**VPS41 – Vacuolar protein sorting-associated protein 41, Saccharomyces cerevisiae**

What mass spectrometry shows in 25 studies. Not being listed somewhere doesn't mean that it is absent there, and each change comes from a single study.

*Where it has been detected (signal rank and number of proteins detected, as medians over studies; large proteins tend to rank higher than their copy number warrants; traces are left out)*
cultured cells	no. 2100 of 3800 (15 studies, middle half 1800 to 2500)

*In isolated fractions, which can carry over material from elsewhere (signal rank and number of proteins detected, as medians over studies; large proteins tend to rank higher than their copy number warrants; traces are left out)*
cultured cells, 6,000 g pellet	no. 500 of 4000 (1 study)
cultured cells, vacuoles	no. 320 of 1600 (4 studies, 83 to 590)
cultured cells, 12,000 g pellet	no. 590 of 3600 (1 study)
cultured cells, vacuolar membrane	no. 640 of 2600 (1 study)
cultured cells, chromatin	no. 1000 of 4600 (1 study)
cultured cells, 3,000 g pellet	no. 960 of 3900 (1 study)
cultured cells, 24,000 g pellet	no. 980 of 3400 (1 study)
cultured cells, 1,000 g pellet	no. 1100 of 3900 (1 study)

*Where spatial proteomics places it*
vacuole	yeast cells

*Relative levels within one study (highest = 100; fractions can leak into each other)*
fractions of cultured cells: 6,000 g pellet 100, 12,000 g pellet 56, 3,000 g pellet 46, 1,000 g pellet 40, down to 78,000 g pellet 3

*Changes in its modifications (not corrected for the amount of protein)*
S16 phosphorylation (P38959): nitrogen starvation vs exponential growth, wild type, in Saccharomyces cerevisiae wild-type cells grown in synthetic dextrose complete medium: 1.5-fold higher (n=6)
S26 phosphorylation (P38959): starvation vs exponential growth, in Saccharomyces cerevisiae BY4741 cells: 2.3-fold lower (n=2)